# 3-Carboxypropyl trimethylammonium

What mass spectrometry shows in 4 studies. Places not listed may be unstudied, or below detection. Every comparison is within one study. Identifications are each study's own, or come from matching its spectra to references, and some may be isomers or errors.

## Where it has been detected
  urine (Homo sapiens): 2 studies
  A549 cells (Homo sapiens): 1 study
  A549 cells (Homo sapiens with Rickettsia parkeri): 1 study

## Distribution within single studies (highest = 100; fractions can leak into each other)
  Mus musculus: basal ganglia 100, cerebral cortex 92, hippocampus 82, olfactory bulb 58, down to pons 25

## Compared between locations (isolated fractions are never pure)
  cerebellum vs cerebral cortex — brain regions of 92-week-old wild-type C57BL/6N mice — 1.5-fold lower (n=16)